Secretory carrier-associated membrane protein (Scamp) in Drosophila melanogaster

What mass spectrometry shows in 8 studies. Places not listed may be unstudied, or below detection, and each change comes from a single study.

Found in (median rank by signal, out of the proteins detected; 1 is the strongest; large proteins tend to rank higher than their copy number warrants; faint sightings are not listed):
S2R+ cells — rank 1100 of 4200 (1 study)
head — rank 2300 of 5300 (3 studies, 1800 to 2900)
prepupa — rank 3700 of 6900 (1 study)
testis — rank 3800 of 5700 (1 study)

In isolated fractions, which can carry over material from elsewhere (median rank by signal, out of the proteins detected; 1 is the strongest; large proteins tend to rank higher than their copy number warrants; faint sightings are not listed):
L2-4 cells, membranes — rank 1100 of 3900 (1 study)

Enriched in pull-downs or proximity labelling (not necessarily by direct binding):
active TurboID-Rab2 Q65L vs inactive TurboID-Rab2 S20N [streptavidin pull-downs of biotinylated proteins from flies with pan-neuronal expression of TurboID-Rab2]: quantified only in Rab2 Q65L active (n=4)